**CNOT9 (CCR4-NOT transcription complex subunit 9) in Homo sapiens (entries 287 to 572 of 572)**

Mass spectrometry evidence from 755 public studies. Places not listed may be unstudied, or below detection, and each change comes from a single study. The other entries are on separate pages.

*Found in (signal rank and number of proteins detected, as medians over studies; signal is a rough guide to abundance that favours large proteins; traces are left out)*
- AMO-1 cells — rank 2600 of 5300 (1 study)
- tonsil — rank 2500 of 5000 (1 study)
- 1BR3-hTERT cells — rank 3100 of 7400 (1 study)
- 143B cells — rank 2400 of 4500 (1 study)
- PC-3 cells — rank 2900 of 6400 (9 studies, middle half 2100 to 3100)
- MM.1S cells — rank 2700 of 5600 (8 studies, middle half 2600 to 3000)
- T-ALL cells — rank 3100 of 7500 (1 study)
- A549 cells — rank 3100 of 7200 (19 studies, middle half 2700 to 3600)
- A375 cells — rank 2800 of 6100 (9 studies, middle half 2800 to 3200)
- liver endothelial cells — rank 3300 of 8400 (1 study)
- cardiac endothelial cells — rank 3300 of 8400 (1 study)
- iPSC-derived midbrain progenitor cells — rank 3000 of 6700 (1 study)
- Ishikawa cells — rank 3000 of 6800 (1 study)
- gastric cancer cell lines — rank 3200 of 7500 (1 study)
- blood outgrowth endothelial cells — rank 3400 of 8300 (1 study)
- cancer-associated fibroblasts — rank 3000 of 6700 (2 studies, 2900 to 3100)
- cortical organoids — rank 2600 of 4900 (4 studies, 2000 to 3400)
- monocytes (Homo sapiens with Zika virus) — rank 2000 of 2800 (1 study)
- MIA PaCa-2 cells — rank 2900 of 6100 (7 studies, 2400 to 4100)
- ACHN cells — rank 2200 of 3400 (1 study)
- GSC456 glioblastoma stem cells — rank 3100 of 7000 (1 study)
- skeletal muscle myotubes — rank 2100 of 3300 (1 study)
- iPSC-derived microglia — rank 3000 of 6700 (2 studies, 2900 to 3200)
- RPTEC/TERT1 cells — rank 2300 of 4000 (1 study)
- SK-N-SH cells (Homo sapiens with Severe acute respiratory syndrome coronavirus 2) — rank 2500 of 4600 (1 study)
- U-87 MG cells — rank 3200 of 7400 (3 studies, 1500 to 3800)
- SW480 cells — rank 3100 of 6900 (7 studies, 2500 to 3400)
- K029A cells — rank 3000 of 6600 (1 study)
- SK-OV-3 cells — rank 2600 of 4900 (2 studies, 1900 to 3400)
- LS174T cells — rank 2200 of 3500 (1 study)
- HFFF-TERT fibroblasts — rank 3100 of 6900 (2 studies, 1800 to 4400)
- NCI-H1650 cells — rank 2200 of 3300 (1 study)
- SW1990 cells — rank 3100 of 7000 (1 study)
- OCI-AML2 cells — rank 2700 of 5200 (2 studies, 2600 to 2800)
- naive pluripotent stem cells — rank 2500 of 4300 (1 study)
- HepG2 cells — rank 3200 of 7400 (14 studies, middle half 2700 to 3600)
- jejunal mucosa — rank 3000 of 6400 (1 study)
- SU.86.86 cells — rank 3400 of 7900 (1 study)
- lung endothelial cells — rank 3500 of 8500 (1 study)
- dermal fibroblasts — rank 2800 of 5700 (5 studies, 2500 to 3700)
- jejunal enteroids — rank 3100 of 6700 (1 study)
- CD34+ bone marrow cells — rank 2400 of 4100 (1 study)
- skin fibroblasts — rank 2500 of 4400 (3 studies, 2000 to 3000)
- white matter — rank 3100 of 6900 (1 study)
- pancreatic cancer cells — rank 3200 of 7000 (2 studies, 2500 to 3900)
- EA.hy926 cells — rank 3400 of 7900 (2 studies, 2500 to 4300)
- cerebral organoids — rank 3000 of 6100 (6 studies, 2100 to 3800)
- HFFF-TERT fibroblasts (Homo sapiens with Vaccinia virus) — rank 3200 of 6900 (2 studies, 1900 to 4500)
- kidney endothelial cells — rank 3500 of 8500 (1 study)
- Hs 578T cells — rank 2800 of 5500 (1 study)
- PEER cells — rank 2200 of 3400 (1 study)
- Caki-1 cells — rank 2200 of 3400 (1 study)
- iPSC-derived cardiomyocytes — rank 3000 of 6400 (4 studies, 1100 to 3200)
- SCC13 cells — rank 2500 of 4400 (1 study)
- mature monocyte-derived dendritic cells (Homo sapiens with human herpesvirus 1) — rank 2300 of 3800 (1 study)
- KYSE-270 cells — rank 3500 of 8300 (1 study)
- lung tumor — rank 3200 of 6800 (2 studies, 2100 to 4200)
- iPSC-derived retinal pigment epithelium — rank 3300 of 7600 (1 study)
- intestinal epithelial cell monolayers — rank 2800 of 5500 (1 study)
- liver sinusoidal endothelial cells — rank 3200 of 6800 (1 study)
- AGS cells — rank 2800 of 5300 (3 studies, 2700 to 2900)
- OE19 cells — rank 2200 of 3200 (1 study)
- TT cells — rank 3500 of 8100 (1 study)
- SW48 cells — rank 2200 of 3400 (1 study)
- BJ-5ta cells — rank 3100 of 6400 (1 study)
- diffuse intrinsic pontine glioma cells — rank 2200 of 3300 (1 study)
- patient-derived glioblastoma cells — rank 2500 of 4100 (1 study)
- imBMEP-A cells — rank 2300 of 3500 (1 study)
- chronic lymphocytic leukemia cells — rank 2400 of 3800 (3 studies, 2100 to 2500)
- lung — rank 3300 of 7300 (4 studies, 3100 to 4500)
- melanoma — rank 3300 of 7300 (3 studies, 3300 to 3800)
- brain organoids (Homo sapiens with Oropouche virus) — rank 2800 of 5200 (1 study)
- HepAD38 cells — rank 2600 of 4400 (1 study)
- SEM cells — rank 3500 of 8100 (1 study)
- MUTZ-3 cells — rank 2500 of 4200 (1 study)
- breast tumor — rank 2700 of 4900 (3 studies, 1700 to 3000)
- MCF10A cells — rank 3300 of 7200 (5 studies, 1400 to 3400)
- GAMG cells — rank 3300 of 7000 (2 studies, 2500 to 4000)
- prostate cancer cells — rank 3600 of 8400 (2 studies, 3200 to 4000)
- C-28/I2 cells — rank 2400 of 3800 (1 study)
- HBEC3-KT cells — rank 2700 of 4600 (1 study)
- HK-2 cells — rank 2700 of 4600 (2 studies, 2400 to 3000)
- HPNE cells — rank 2800 of 4900 (1 study)
- fibroblasts (Homo sapiens with human cytomegalovirus) — rank 3200 of 6600 (1 study)
- germinal vesicle oocytes — rank 3100 of 6000 (1 study)
- LPS141 cells — rank 3200 of 6600 (1 study)
- MEL202 R625G-DEG cells — rank 3500 of 7900 (1 study)
- monocyte-derived mature dendritic cells (Homo sapiens with Human alphaherpesvirus 2) — rank 2500 of 3800 (1 study)
- aortic smooth muscle cells — rank 2900 of 5300 (1 study)
- hepatic stellate cells — rank 3200 of 6400 (1 study)
- QH cells — rank 2400 of 3500 (1 study)
- CD4+CCR6+ T cells — rank 2800 of 5000 (1 study)
- H1299 cells — rank 3500 of 7500 (2 studies, 3200 to 3800)
- JJN-3 cells — rank 3700 of 8400 (1 study)
- cholangiocytes — rank 3500 of 7500 (1 study)
- CD34+ hematopoietic stem/progenitor cells — rank 3400 of 7000 (1 study)
- sperm — rank 3300 of 6800 (2 studies, 3100 to 3500)
- endothelial cells — rank 2600 of 4300 (1 study)
- giant cell tumor of bone cells — rank 3400 of 7000 (1 study)
- Expi293F cells — rank 2300 of 3400 (1 study)
- microglia — rank 3400 of 7200 (1 study)
- HMEC-1 cells — rank 2300 of 3300 (1 study)
- mature monocyte-derived dendritic cells — rank 2500 of 3800 (1 study)
- IMR-90 cells — rank 3500 of 7500 (1 study)
- tumor pericytes — rank 3000 of 5600 (1 study)
- retinal pigment epithelium — rank 3400 of 7100 (1 study)
- PeTa cells — rank 2500 of 3700 (1 study)
- SK-N-BE(2) cells (Homo sapiens with Human alphaherpesvirus 3) — rank 3100 of 5600 (1 study)
- placenta barrier model — rank 3400 of 7000 (1 study)
- ARPE-19 cells — rank 3300 of 6600 (2 studies, 3300 to 3400)
- OKF6/TERT1 cells — rank 2700 of 4100 (1 study)
- pericytes (Homo sapiens with Human immunodeficiency virus 1 with Severe acute respiratory syndrome coronavirus 2) — rank 3300 of 6500 (1 study)
- A375R cells — rank 3100 of 5600 (1 study)
- NCI-H929 cells — rank 3800 of 8500 (1 study)
- SK-HEP-1 cells — rank 2500 of 3600 (1 study)
- brain microvascular endothelial cells — rank 2900 of 4900 (5 studies, 2500 to 3000)
- fibroblasts — rank 3500 of 7000 (4 studies, 3000 to 4400)
- N/TERT keratinocytes — rank 2800 of 4700 (1 study)
- NCI-H1975 cells — rank 3700 of 7900 (1 study)
- monocyte-derived mature dendritic cells (Homo sapiens with Human alphaherpesvirus 1) — rank 2600 of 3900 (1 study)
- Capan-2 cells — rank 2900 of 4900 (1 study)
- articular chondrocytes — rank 3600 of 7200 (1 study)
- keratinocytes — rank 2700 of 4200 (3 studies, 2600 to 3200)
- 293T cells — rank 3700 of 7600 (1 study)
- KGN cells — rank 2800 of 4600 (2 studies, 2500 to 3100)
- colorectal tumor — rank 3800 of 8000 (2 studies, 2500 to 5100)
- pericytes (Homo sapiens with Severe acute respiratory syndrome coronavirus 2) — rank 3400 of 6500 (1 study)
- cerebellum — rank 2600 of 3900 (1 study)
- pericytes — rank 3400 of 6500 (1 study)
- MelJuSo cells — rank 3500 of 6700 (1 study)
- H460 cells — rank 3400 of 6500 (1 study)
- MD55A3 cells — rank 3700 of 7700 (1 study)
- EBC-1 cells — rank 3600 of 7100 (1 study)
- pancreas — rank 3400 of 6300 (2 studies, 2900 to 3800)
- iPSC-derived astrocytes (Homo sapiens with JC polyomavirus) — rank 3700 of 7600 (1 study)
- astrocytes (Homo sapiens with Human immunodeficiency virus 1 with Severe acute respiratory syndrome coronavirus 2) — rank 3200 of 5600 (1 study)
- BT-20 cells — rank 3300 of 6000 (2 studies, 2200 to 4400)
- osteosarcoma cells — rank 3600 of 7100 (1 study)
- 293T cells (Homo sapiens with Severe acute respiratory syndrome coronavirus 2) — rank 3700 of 7600 (1 study)
- Hep3B2.1-7 cells — rank 3500 of 6600 (1 study)
- iPSC-derived midbrain dopaminergic neurons — rank 3500 of 6800 (2 studies, 3000 to 4100)
- skin-derived mast cells — rank 2800 of 4100 (1 study)
- Huh7 cells (Homo sapiens with Severe acute respiratory syndrome coronavirus 2) — rank 3800 of 7600 (1 study)
- BLM cells — rank 3800 of 7700 (1 study)
- EGI-1 cells — rank 3300 of 5800 (1 study)
- colon goblet cells — rank 3600 of 6800 (1 study)
- SK-MEL-239 cells — rank 3000 of 4700 (1 study)
- renal proximal tubular epithelial cells — rank 3800 of 7500 (1 study)
- BeWo b30 cells — rank 2800 of 4000 (1 study)
- peripheral blood mononuclear cells — rank 3400 of 6100 (4 studies, 1600 to 4000)
- granulosa cells — rank 3300 of 5700 (1 study)
- DKFZ-BT66 cells — rank 3300 of 5700 (1 study)
- astrocytes (Homo sapiens with Severe acute respiratory syndrome coronavirus 2) — rank 3300 of 5600 (1 study)
- DKFZ-BT40 cells — rank 3300 of 5600 (1 study)
- astrocytes — rank 3300 of 5600 (1 study)
- pancreatic neuroendocrine neoplasm — rank 3700 of 7000 (1 study)
- pelvis bone marrow — rank 3300 of 5500 (1 study)
- SK-MEL-2 cells — rank 3600 of 6600 (1 study)
- colon mucosa — rank 3100 of 4900 (1 study)
- umbilical vein endothelial cells — rank 3400 of 5900 (3 studies, 3000 to 4100)
- urothelial cells (Homo sapiens with BK polyomavirus) — rank 3900 of 7500 (1 study)
- HK-2 cells (Homo sapiens with Severe acute respiratory syndrome coronavirus 2) — rank 3000 of 4300 (1 study)
- SK-MEL-147 cells — rank 4000 of 8000 (1 study)
- colon — rank 3100 of 4600 (4 studies, 2800 to 4100)
- exocrine pancreas — rank 3700 of 6700 (1 study)
- dentate gyrus — rank 3200 of 4900 (1 study)
- urothelial cells — rank 3900 of 7500 (1 study)
- pancreatic islets — rank 3800 of 6900 (1 study)
- RH36 cells — rank 3000 of 4300 (1 study)
- brain — rank 3400 of 5700 (2 studies, 3400 to 3500)
- HMC3 cells — rank 4100 of 8100 (2 studies, 3600 to 4600)
- jejunal enterocytes — rank 3600 of 6200 (1 study)
- NCI-H2030 cells — rank 3400 of 5600 (2 studies, 2900 to 3900)
- renal proximal tubular epithelial cells (Homo sapiens with BK polyomavirus) — rank 3900 of 7500 (1 study)
- bone marrow mesenchymal stem cells — rank 3800 of 7100 (1 study)
- HEL cells — rank 3400 of 5500 (1 study)
- hepatocytes — rank 3100 of 4500 (1 study)
- vertebra bone marrow — rank 3400 of 5400 (1 study)
- blastocyst — rank 3500 of 5800 (1 study)
- U251 cells — rank 3800 of 6600 (2 studies, 2900 to 4700)
- exocrine pancreas parenchyma — rank 3600 of 5900 (1 study)
- monocyte-derived macrophages — rank 3600 of 5800 (3 studies, 3300 to 3800)
- lung microvascular endothelial cells — rank 3200 of 4600 (1 study)
- HaCaT cells (Homo sapiens with Human alphaherpesvirus 1) — rank 3600 of 5800 (1 study)
- transplanted colon organoids — rank 3900 of 6700 (1 study)
- KBM-7 cells — rank 4200 of 7500 (1 study)
- iPSC-derived neurons — rank 4000 of 6900 (5 studies, 2900 to 4600)
- TIG-3 cells — rank 4000 of 6700 (1 study)
- iPSC-derived astrocytes — rank 3800 of 6100 (2 studies, 3300 to 4300)
- kidney tubular epithelial cells — rank 4700 of 9200 (1 study)
- pancreatic stroma — rank 3600 of 5300 (1 study)
- SNU-423 cells — rank 4000 of 6600 (1 study)
- IGROV1 cells — rank 3600 of 5200 (1 study)
- HEK293T cells (Homo sapiens with Severe acute respiratory syndrome coronavirus 2) — rank 3600 of 5200 (1 study)
- iPSC-derived myoblasts — rank 3800 of 5700 (1 study)
- breast — rank 4300 of 7300 (1 study)
- skin tumor — rank 4100 of 6500 (1 study)
- kidney cortex — rank 4000 of 6200 (1 study)
- SCaBER cells — rank 3700 of 5400 (1 study)
- valve interstitial cells — rank 4400 of 7600 (1 study)
- osteoblasts — rank 4300 of 7100 (1 study)
- pelvis — rank 3800 of 5400 (1 study)
- HFFF2 cells (Homo sapiens with Human betaherpesvirus 5) — rank 4200 of 6800 (1 study)
- fibroblasts (Homo sapiens with Murine respirovirus) — rank 4400 of 7300 (1 study)
- GP2d cells — rank 4100 of 6200 (1 study)
- vertebra — rank 3900 of 5700 (1 study)
- OV81.2 cells — rank 4400 of 7200 (1 study)
- cardiac organoids — rank 4300 of 6600 (1 study)
- liver metastasis — rank 4600 of 7000 (1 study)
- N/TERT-1 keratinocytes — rank 4600 of 6900 (1 study)
- OV231 cells — rank 4700 of 7200 (1 study)
- HFFF2 cells — rank 4600 of 6700 (1 study)
- head and neck squamous cell carcinoma tumor — rank 5700 of 9200 (1 study)

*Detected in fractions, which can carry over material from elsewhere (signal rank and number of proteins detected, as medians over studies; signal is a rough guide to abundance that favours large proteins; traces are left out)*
- U2OS cells, microtubule-enriched residue — rank 600 of 2800 (1 study)
- HEK293 cells, Sarkosyl-soluble fraction — rank 820 of 3300 (1 study)
- rhabdomyosarcoma cells, membranes — rank 1200 of 4500 (1 study)
- NGP cells, plasma membrane — rank 1500 of 5500 (1 study)
- fibroblasts, organelles (Homo sapiens with Murine respirovirus) — rank 1600 of 6700 (1 study)
- fibroblasts, organelles — rank 1700 of 6700 (1 study)

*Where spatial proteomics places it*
- ribosome — Flp-In 293 cells
- nucleus — U2OS cells, SGBS adipocytes

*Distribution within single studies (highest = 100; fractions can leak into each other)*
- HPAC cells 100, Panc 10.05 cells 69, PANC-1 cells 65, AsPC-1 cells 50, down to SW1990 cells 33
- fractions of neural stem cells: cytosol 100, whole 85, nucleus 44
- fractions of MDA-MB-231 cells: blebbisomes 100, small extracellular vesicles 74, motile vesicles 65, large extracellular vesicles 25

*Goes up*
- human A375 melanoma cells | gemcitabine (20 nM, 24 h) vs untreated | 1.5-fold (n=3)
- circulating blood neutrophils from adult humans | ARDS survivors (3-6 months after admission) vs healthy controls | 1.5-fold (n=8)
- surgically resected breast tissue from patients with triple-negative breast cancer | triple-negative breast tumor vs matched adjacent non-tumor tissue | 1.7-fold (n=9)
- human BT-549 breast cancer cells vs human MCF-10A breast epithelial cells | BT-549 triple-negative breast cancer cells vs non-tumorigenic MCF-10A cells | 1.9-fold (n=9)
- human Calu-3 cells | SARS-CoV-2 infection (24 h) vs mock | 1.3-fold (n=3)
- brain microvessels isolated from post-mortem human cortex | development group (neonates and infants) vs children and adults | 2-fold (n=10)
- human neocortex-derived neuroepithelial stem cell cultures | 120 days of differentiation vs undifferentiated stem cells | 2.3-fold (n=2)
- human HEK293T cells | MG132 vs DMSO in cysteine-free medium | 1.6-fold (n=4)
- liver tissue from patients with hepatocellular carcinoma | hepatocellular carcinoma tumor vs adjacent non-tumor tissue | 2.3-fold (n=124)
- soluble nuclear fraction of human MB135 myoblasts with inducible PABPN1 Ala16 | doxycycline-induced expanded PABPN1 (Ala16) vs vehicle | 1.9-fold (n=3)
- primary human myotubes differentiated in culture from skeletal muscle myoblasts in serum-free medium | IGF1 supplementation vs none, day 9 of differentiation | 1.5-fold (n=4)
- primary human myotubes differentiated in culture from skeletal muscle myoblasts in serum-free medium | IGF1 supplementation vs none, day 10 of differentiation | 1.5-fold (n=4)
- primary human myotubes differentiated in culture from skeletal muscle myoblasts in serum-free medium | day 10 vs day 1 of differentiation, without IGF1 | 1.6-fold (n=4)
- primary human myotubes differentiated in culture from skeletal muscle myoblasts in serum-free medium | day 10 vs day 1 of differentiation, with IGF1 | 2.4-fold (n=4)
- chromatin fraction of human U2OS cells | H2O2 (20 min) vs untreated | 2.6-fold (n=4)
- chromatin fraction of human U2OS cells | H2O2 (60 min) vs untreated | 4.4-fold (n=4)

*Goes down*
- patient-derived GNS166 glioma stem cells cultured as adherent neural stem cell cultures | 5 µM FRB44 vs untreated | 1.6-fold (n=4)
- patient-derived GNS166 glioma stem cells cultured as adherent neural stem cell cultures | 5 µM FRB56 vs untreated | 1.6-fold (n=4)
- human HCT116 colorectal cancer cells | CSC-enriched spheroids in serum-free 3D culture vs adherent parental cells in serum-containing medium | 2.1-fold (n=3)
- human hTERT RPE-1 retinal pigment epithelial cells | ionizing radiation-induced senescence vs proliferating cells | 1.5-fold (n=4)
- human imBMEP-A immortalized bone marrow erythroid progenitor cells | day 7 vs day 0 of differentiation | 3-fold (n=8)
- H9 human embryonic stem cells differentiating into induced neurons by NGN2 induction | day 8 vs day 0 of neuronal differentiation | 1.3-fold (n=2)
- human iPSC-derived cardiomyocytes | day 60 vs day 5 of maturation, wild type | 3.3-fold (n=3)
- human iPSC-derived endothelial cells vs human induced pluripotent stem cells | iPSC-derived endothelial cells (day 21) vs undifferentiated iPSCs | 2.1-fold (n=3)
- human KOLF2.1J iPSCs differentiated into neurons in culture | day 14 of neuronal differentiation vs undifferentiated iPSCs | 1.8-fold (n=5)
- human KOLF2.1J iPSCs differentiated into neurons in culture | day 21 of neuronal differentiation vs undifferentiated iPSCs | 1.7-fold (n=5)
- human Ff-I01 iPSCs differentiated into hepatocyte-like cells in 2D culture | day 7 of differentiation vs day 0 iPSCs | 1.4-fold (n=3)
- human Ff-I01 iPSCs differentiated into hepatocyte-like cells in 2D culture | day 17 of differentiation vs day 0 iPSCs | 2-fold (n=2)
- human Ff-I01 iPSCs differentiated into hepatocyte-like cells in 2D culture | day 21 of differentiation vs day 0 iPSCs | 1.5-fold (n=3)
- human MDA-MB-231 breast cancer cells | palbociclib (7 days) vs DMSO, in serum-containing medium | 1.3-fold (n=2)
- human MO3.13 oligodendroglial cell line | PMA vs untreated | 1.9-fold (n=3)
- human PaTu-8902 pancreatic cancer cells | 5 uM brequinar (7 days) vs DMSO | 1.3-fold (n=3)
- human ReNcell neural stem cells differentiated into neurons | day 18 vs day 0 of neuronal induction, 2D culture | 1.5-fold (n=2)
- formalin-fixed paraffin-embedded soft tissue sarcoma tumours from patients | leiomyosarcoma vs undifferentiated pleomorphic sarcoma | 2.1-fold (n=10)
- formalin-fixed paraffin-embedded soft tissue sarcoma tumours from patients | synovial sarcoma vs undifferentiated pleomorphic sarcoma | 3.1-fold (n=8)
- human WI-38 fibroblast cells | aging vs control | 1.5-fold

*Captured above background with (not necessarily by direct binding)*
- anti-FLAG pull-downs from human BT-12 atypical teratoid rhabdoid tumor cells | 3xFLAG-AMBRA1 pull-down vs 3xFLAG alone | 2.3-fold (n=5)
- co-immunoprecipitates from transfected human cells | IL-23alpha co-IP vs empty vector, both UV-irradiated | 3.3-fold (n=3)
- streptavidin pull-downs of biotinylated proteins from human Flp-In T-REx 293 cells expressing FLAG-TurboID constructs | FLAG-TurboID-UPF1 vs FLAG-TurboID alone, in SMG7 knockout cells | quantified only in UPF1 SMG7 KO (n=3)
- lncRNA RAP-MS pull-downs from human foreskin fibroblasts lytically infected with HCMV Toledo | RNA1.2 sense probe vs antisense probe | quantified only in RNA1.2 sense (n=2)
- lncRNA RAP-MS pull-downs from human foreskin fibroblasts lytically infected with HCMV Toledo | RNA4.9 sense probe vs antisense probe | quantified only in RNA4.9 sense (n=2)
- streptavidin pull-downs of APEX2-labelled proteins from human HEK293 cells expressing APEX2-fused constructs | wild-type TTP-APEX2 pull-down vs GFP-APEX2 pull-down | 3.4-fold (n=3)
- streptavidin pull-downs from human HEK293T (Flp-In T-REx 293) cells with tetracycline-induced expression of the biotin ligase BirA*, grown with biotin | PSMA4-BirA* pull-down vs BirA* alone | 2.8-fold (n=4)
- streptavidin pull-downs of APEX2-labelled proteins from doxycycline-induced human HEK293T cells expressing APEX2 fusion constructs | wild-type TTP-APEX2 pull-down vs GFP-APEX2 control | 2.9-fold (n=3)
- streptavidin pull-downs of APEX2-labelled proteins from human HEK293T cells expressing APEX2 fusion constructs | wild-type ZFP36L1-APEX2 pull-down vs GFP-APEX2 control | 2.3-fold (n=3)
- anti-FLAG/STREP affinity purifications from human HEK293T cells | FLAG-STREP-Elongin-C/MYC-Elongin-B pull-down vs FLAG-STREP empty vector pull-down | quantified only in Elongin-C bait (n=3)
- anti-AAK1 immunoprecipitates from human hTERT RPE1 cells | anti-AAK1 IP from wild-type vs AAK1 knockout cells | 7.8-fold (n=4)
- immunoprecipitates from human induced pluripotent stem cells | anti-FUS IP vs anti-Flag control IP, FUS P525L mutant, arsenite-stressed | quantified only in P525L arsenite FUS IP (n=3)
- anti-IgG, anti-CXXC1 and anti-SETD1 immunoprecipitations from human multiple myeloma cells | CXXC1 pull-down vs IgG control | quantified only in CXXC1 IP (n=4)
- immunoprecipitates from human U2OS cells | MCL1 pull-down vs control IgG, in control siRNA cells | quantified only in MCL1 IP, control siRNA (n=3)
- immunoprecipitates from human U2OS cells | MCL1 pull-down vs control IgG, in HUWE1 siRNA cells | quantified only in MCL1 IP, HUWE1 knockdown (n=3)
- streptavidin pull-downs of biotinylated proteins from human U87-MG cells expressing doxycycline-induced MX2 constructs with TurboID | MX2-TurboID fusion vs TurboID released from MX2 (T2A control), no interferon | 5.8-fold (n=4)
- streptavidin pull-downs of biotinylated proteins from human U87-MG cells expressing doxycycline-induced MX2 constructs with TurboID | MX2-TurboID fusion vs TurboID released from MX2 (T2A control), both infected with HSV-1 | 5.6-fold (n=4)

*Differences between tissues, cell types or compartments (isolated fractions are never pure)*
- Homo sapiens | embryonal carcinoma cells vs foreskin fibroblasts | 1.9-fold higher (n=3)
- Homo sapiens | foreskin fibroblasts vs H9 embryonic stem cells | 1.4-fold lower (n=3)
- Homo sapiens | foreskin fibroblasts vs HS980 embryonic stem cells | 1.4-fold lower (n=3)
- Homo sapiens | HUVECs vs iPSCs | 2.1-fold lower (n=3)
- Homo sapiens iPSC-derived cortical neurons | neurites vs somata, wild-type ZNF804A | 2-fold lower (n=5)
- sorted cells of the IDH1-mutant astrocytoma-derived line LGG275 after growth factor withdrawal | CD44-negative GLAST-negative oligodendrocyte-like cells vs CD44-positive GLAST-positive astrocyte-like cells | 1.8-fold higher (n=3)
- human neural stem cells | nucleus vs whole cell input | 1.9-fold lower (n=4)
- human neural stem cells | nucleus vs cytosol | 2.3-fold lower (n=4)
- Homo sapiens | PC3 vs 22RV1 cells, both vehicle controls in full medium | 2.4-fold lower (n=2)